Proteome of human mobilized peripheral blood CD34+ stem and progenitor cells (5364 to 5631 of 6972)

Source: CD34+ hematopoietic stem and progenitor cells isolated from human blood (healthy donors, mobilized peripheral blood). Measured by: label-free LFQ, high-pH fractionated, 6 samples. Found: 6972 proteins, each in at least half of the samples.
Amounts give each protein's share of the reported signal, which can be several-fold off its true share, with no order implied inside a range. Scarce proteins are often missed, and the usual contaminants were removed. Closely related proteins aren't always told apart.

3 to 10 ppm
ABAT (4-aminobutyrate aminotransferase, mitochondrial); ABHD17B (Alpha/beta hydrolase domain-containing protein 17B); ADGRE2 (Adhesion G protein-coupled receptor E2); AFF4 (AF4/FMR2 family member 4); AGPAT2 (1-acyl-sn-glycerol-3-phosphate acyltransferase beta); ALKBH4 (Alpha-ketoglutarate-dependent dioxygenase alkB homolog 4); ANKRD11 (Ankyrin repeat domain-containing protein 11); ANO10 (Anoctamin-10); AOAH (Acyloxyacyl hydrolase); APOD (Apolipoprotein D); ARFIP2 (Arfaptin-2).
ARHGEF17 (Rho guanine nucleotide exchange factor 17); ASB9 (Ankyrin repeat and SOCS box protein 9); ATAT1 (Alpha-tubulin N-acetyltransferase 1); ATP6V0A2 (V-type proton ATPase 116 kDa subunit a 2); B3GAT3 (Galactosylgalactosylxylosylprotein 3-beta-glucuronosyltransferase 3); B3GNTL1 (Queuosine-tRNA galactosyltransferase); BCL7B (B-cell CLL/lymphoma 7 protein family member B); BICRA (BRD4-interacting chromatin-remodeling complex-associated protein); BOLA1 (BolA-like protein 1); BRCA1 (Breast cancer type 1 susceptibility protein); BRI3BP (BRI3-binding protein).
C1orf52 (UPF0690 protein C1orf52); C3 (Complement C3); C3orf38 (Uncharacterized protein C3orf38); C5orf22 (UPF0489 protein C5orf22); C5orf24 (UPF0461 protein C5orf24); CAMLG (Guided entry of tail-anchored proteins factor CAMLG); CBX4 (E3 SUMO-protein ligase CBX4); CCDC186 (Coiled-coil domain-containing protein 186); CCDC59 (Thyroid transcription factor 1-associated protein 26); CCNL2 (Cyclin-L2); CD33 (Myeloid cell surface antigen CD33).
CD46 (Membrane cofactor protein); CD81 (CD81 antigen); CD84 (SLAM family member 5); CDAN1 (Codanin-1); CDK19 (Cyclin-dependent kinase 19); CDK2AP1 (Cyclin-dependent kinase 2-associated protein 1); CDYL2 (Chromodomain Y-like protein 2); CERS6 (Ceramide synthase 6); CHCHD4 (Mitochondrial intermembrane space import and assembly protein 40); CHCHD5 (Coiled-coil-helix-coiled-coil-helix domain-containing protein 5); CHCHD7 (Coiled-coil-helix-coiled-coil-helix domain-containing protein 7).
CHTF8 (Chromosome transmission fidelity protein 8 homolog); CIAO2A (Cytosolic iron-sulfur assembly component 2A); CIB1 (Calcium and integrin-binding protein 1); CIR1 (Corepressor interacting with RBPJ 1); CNNM3 (Metal transporter CNNM3); COX11 (Cytochrome c oxidase assembly protein COX11, mitochondrial); CPNE8 (Copine-8); CRELD1 (Protein disulfide isomerase CRELD1); CRPPA (D-ribitol-5-phosphate cytidylyltransferase); CWC25 (Pre-mRNA-splicing factor CWC25 homolog); CYTH4 (Cytohesin-4).
DCAF11 (DDB1- and CUL4-associated factor 11); DEPDC5 (GATOR1 complex protein DEPDC5); DFFB (DNA fragmentation factor subunit beta); DHPS (Deoxyhypusine synthase); DIP2A (Disco-interacting protein 2 homolog A); DLG5 (Disks large homolog 5); DNAJB4 (DnaJ homolog subfamily B member 4); DNAJB6 (DnaJ homolog subfamily B member 6); DPH1 (2-(3-amino-3-carboxypropyl)histidine synthase subunit 1); EAF1 (ELL-associated factor 1); EBP (3-beta-hydroxysteroid-Delta(8),Delta(7)-isomerase).
ELP5 (Elongator complex protein 5); EMC7 (Endoplasmic reticulum membrane protein complex subunit 7); EPC1 (Enhancer of polycomb homolog 1); EPG5 (Ectopic P granules protein 5 homolog); ERCC6 (DNA excision repair protein ERCC-6); ERGIC3 (Endoplasmic reticulum-Golgi intermediate compartment protein 3); F8A1 (40-kDa huntingtin-associated protein); FAM169A (Soluble lamin-associated protein of 75 kDa); FAM20B (Glycosaminoglycan xylosylkinase); FASTKD5 (FAST kinase domain-containing protein 5, mitochondrial); FCGRT (IgG receptor FcRn large subunit p51).
FCSK (L-fucose kinase); FDX1 (Adrenodoxin, mitochondrial); FGB (Fibrinogen beta chain); FIZ1 (Flt3-interacting zinc finger protein 1); FNBP1L (Formin-binding protein 1-like); GABARAPL2 (Gamma-aminobutyric acid receptor-associated protein-like 2); GALE (UDP-glucose 4-epimerase); GAMT (Guanidinoacetate N-methyltransferase); GAS7 (Growth arrest-specific protein 7); GATC (Glutamyl-tRNA(Gln) amidotransferase subunit C, mitochondrial); GDAP1 (Ganglioside-induced differentiation-associated protein 1).
GEMIN6 (Gem-associated protein 6); GEMIN7 (Gem-associated protein 7); GINS1 (DNA replication complex GINS protein PSF1); GOLM2 (Protein GOLM2); GON4L (GON-4-like protein); GSTCD (Glutathione S-transferase C-terminal domain-containing protein); H2AC4 (Histone H2A type 1-B/E); HIKESHI (Protein Hikeshi); HM13 (Signal peptide peptidase); HYCC1 (Hyccin); IFIT2 (Interferon-induced protein with tetratricopeptide repeats 2).
IGHM (Immunoglobulin heavy constant mu); IGHMBP2 (DNA-binding protein SMUBP-2); ING3 (Inhibitor of growth protein 3); IPO13 (Importin-13); JAK3 (Tyrosine-protein kinase JAK3); KANK1 (KN motif and ankyrin repeat domain-containing protein 1); KANSL2 (KAT8 regulatory NSL complex subunit 2); KDM2B (Lysine-specific demethylase 2B); KDM8 (Bifunctional peptidase and arginyl-hydroxylase JMJD5); KIAA0930 (Uncharacterized protein KIAA0930); KIAA1191 (Putative monooxygenase p33MONOX).
KLC2 (Kinesin light chain 2); KMT2E (Inactive histone-lysine N-methyltransferase 2E); KRIT1 (Krev interaction trapped protein 1); KYNU (Kynureninase); LIG4 (DNA ligase 4); LLGL1 (Lethal(2) giant larvae protein homolog 1); LRRC25 (Leucine-rich repeat-containing protein 25); MAN2A1 (Alpha-mannosidase 2); MAP2K5 (Dual specificity mitogen-activated protein kinase kinase 5); MAP3K4 (Mitogen-activated protein kinase kinase kinase 4); MAPK12 (Mitogen-activated protein kinase 12).
MAPKBP1 (Mitogen-activated protein kinase-binding protein 1); MED10 (Mediator of RNA polymerase II transcription subunit 10); MGAT1 (Alpha-1,3-mannosyl-glycoprotein 2-beta-N-acetylglucosaminyltransferase); MIEF1 (Mitochondrial dynamics protein MIEF1); MKLN1 (Muskelin); MRPS33 (Small ribosomal subunit protein mS33); MTCH1 (Mitochondrial carrier homolog 1); MTERF1 (Transcription termination factor 1, mitochondrial); MTHFR (Methylenetetrahydrofolate reductase (NADPH)); MTURN (Maturin); MVB12B (Multivesicular body subunit 12B).
NAB2 (NGFI-A-binding protein 2); NAGPA (N-acetylglucosamine-1-phosphodiester alpha-N-acetylglucosaminidase); NBEA (Neurobeachin); NCAPG2 (Condensin-2 complex subunit G2); NCDN (Neurochondrin); NCKAP5L (Nck-associated protein 5-like); NDUFAF1 (Complex I intermediate-associated protein 30, mitochondrial); NDUFAF3 (NADH dehydrogenase [ubiquinone] 1 alpha subcomplex assembly factor 3); NF2 (Merlin); NFATC3 (Nuclear factor of activated T-cells, cytoplasmic 3); NFKBIB (NF-kappa-B inhibitor beta).
NFU1 (NFU1 iron-sulfur cluster scaffold homolog, mitochondrial); NHSL2 (NHS-like protein 2); NSL1 (Kinetochore-associated protein NSL1 homolog); NUFIP1 (FMR1-interacting protein NUFIP1); OPLAH (5-oxoprolinase); ORC1 (Origin recognition complex subunit 1); P2RX4 (P2X purinoceptor 4); PALM (Paralemmin-1); PARP16 (Protein mono-ADP-ribosyltransferase PARP16); PASK (PAS domain-containing serine/threonine-protein kinase); PFKFB4 (6-phosphofructo-2-kinase/fructose-2,6-bisphosphatase 4).
PGGHG (Protein-glucosylgalactosylhydroxylysine glucosidase); PIK3CA (Phosphatidylinositol 4,5-bisphosphate 3-kinase catalytic subunit alpha isoform); PINX1 (PIN2/TERF1-interacting telomerase inhibitor 1); PLIN4 (Perilipin-4); PLXDC2 (Plexin domain-containing protein 2); PLXNC1 (Plexin-C1); PNPLA8 (Calcium-independent phospholipase A2-gamma); POLR3F (DNA-directed RNA polymerase III subunit RPC6); POLR3H (DNA-directed RNA polymerase III subunit RPC8); POLRMT (DNA-directed RNA polymerase, mitochondrial); PPP1R11 (E3 ubiquitin-protein ligase PPP1R11).
PPP2CB (Serine/threonine-protein phosphatase 2A catalytic subunit beta isoform); PREPL (Prolyl endopeptidase-like); PRKCI (Protein kinase C iota type); PRMT6 (Protein arginine N-methyltransferase 6); PRTFDC1 (Phosphoribosyltransferase domain-containing protein 1); PRX (Periaxin); PSD4 (PH and SEC7 domain-containing protein 4); PSMG2 (Proteasome assembly chaperone 2); PTBP2 (Polypyrimidine tract-binding protein 2); PTGR1 (Prostaglandin reductase 1); PTRHD1 (Putative peptidyl-tRNA hydrolase PTRHD1).
PTTG1IP (Pituitary tumor-transforming gene 1 protein-interacting protein); PWWP3A (PWWP domain-containing DNA repair factor 3A); PYCR1 (Pyrroline-5-carboxylate reductase 1, mitochondrial); RAB13 (Ras-related protein Rab-13); RAB28 (Ras-related protein Rab-28); RAB43 (Ras-related protein Rab-43); RARS2 (Probable arginine--tRNA ligase, mitochondrial); RASGRP4 (RAS guanyl-releasing protein 4); RENBP (N-acylglucosamine 2-epimerase); RFXANK (DNA-binding protein RFXANK); RGL2 (Ral guanine nucleotide dissociation stimulator-like 2).
RILPL2 (RILP-like protein 2); RINT1 (RAD50-interacting protein 1); RIPK3 (Receptor-interacting serine/threonine-protein kinase 3); RLF (Zinc finger protein Rlf); RLIG1 (RNA ligase 1); RNF135 (E3 ubiquitin-protein ligase RNF135); RRAS (Ras-related protein R-Ras); RUFY3 (Protein RUFY3); RXRA (Retinoic acid receptor RXR-alpha); SELL (L-selectin); SERAC1 (Protein SERAC1).
SH2D3C (SH2 domain-containing protein 3C); SH3BP4 (SH3 domain-binding protein 4); SIL1 (Nucleotide exchange factor SIL1); SKI (Ski oncogene); SLC7A6OS (Probable RNA polymerase II nuclear localization protein SLC7A6OS); SMG5 (Nonsense-mediated mRNA decay factor SMG5); SMG7 (Nonsense-mediated mRNA decay factor SMG7); SNX25 (Sorting nexin-25); SNX30 (Sorting nexin-30); SNX9 (Sorting nexin-9); SREK1IP1 (Protein SREK1IP1).
SS18L2 (SS18-like protein 2); SSBP4 (Single-stranded DNA-binding protein 4); SSR1 (Translocon-associated protein subunit alpha); STAP1 (Signal-transducing adaptor protein 1); STARD7 (StAR-related lipid transfer protein 7, mitochondrial); STK35 (Serine/threonine-protein kinase 35); STX3 (Syntaxin-3); SYNJ2BP (Synaptojanin-2-binding protein); TACC2 (Transforming acidic coiled-coil-containing protein 2); TAF12 (Transcription initiation factor TFIID subunit 12); TAF3 (Transcription initiation factor TFIID subunit 3).
TAFAZZIN (Tafazzin); TAX1BP1 (Tax1-binding protein 1); TBPL1 (TATA box-binding protein-like 1); TCP11L1 (T-complex protein 11-like protein 1); TEC (Tyrosine-protein kinase Tec); TENT4B (Terminal nucleotidyltransferase 4B); TFB1M (Dimethyladenosine transferase 1, mitochondrial); TGOLN2 (Trans-Golgi network integral membrane protein 2); THG1L (Probable tRNA(His) guanylyltransferase); TIFA (TRAF-interacting protein with FHA domain-containing protein A); TIMM22 (Mitochondrial import inner membrane translocase subunit Tim22).
TLN2 (Talin-2); TMEM126A (Transmembrane protein 126A); TMEM192 (Transmembrane protein 192); TOR2A (Torsin-2A); TPK1 (Thiamine pyrophosphokinase 1); TRABD (TraB domain-containing protein); TRAPPC2L (Trafficking protein particle complex subunit 2-like protein); TRMT11 (tRNA (guanine(10)-N(2))-methyltransferase TRMT11); TRMT13 (tRNA:m(4)X modification enzyme TRM13 homolog); TSC22D3 (TSC22 domain family protein 3); TTI1 (TELO2-interacting protein 1 homolog).
TWNK (Twinkle mtDNA helicase); UBAC2 (Ubiquitin-associated domain-containing protein 2); UBE2G2 (Ubiquitin-conjugating enzyme E2 G2); UBOX5 (RING finger protein 37); UCKL1 (Uridine-cytidine kinase-like 1); UQCC4 (Ubiquinol-cytochrome c reductase complex assembly factor 4); USP22 (Ubiquitin carboxyl-terminal hydrolase 22); USP30 (Ubiquitin carboxyl-terminal hydrolase 30); USP42 (Ubiquitin carboxyl-terminal hydrolase 42); VAMP5 (Vesicle-associated membrane protein 5); VMAC (Vimentin-type intermediate filament-associated coiled-coil protein).
WASF1 (Actin-binding protein WASF1); WDR19 (WD repeat-containing protein 19); WDR35 (WD repeat-containing protein 35); WDR83 (WD repeat domain-containing protein 83); ZBED4 (Zinc finger BED domain-containing protein 4); ZBTB17 (Zinc finger and BTB domain-containing protein 17); ZBTB48 (Zinc finger and BTB domain-containing protein 48); ZDHHC5 (Palmitoyltransferase ZDHHC5); ZFAND6 (AN1-type zinc finger protein 6); ZFYVE19 (Abscission/NoCut checkpoint regulator); ZNF131 (Zinc finger protein 131).
ZNF142 (Zinc finger protein 142); ZNF417 (Zinc finger protein 417); ZNF646 (Zinc finger protein 646); ZNF93 (Zinc finger protein 93).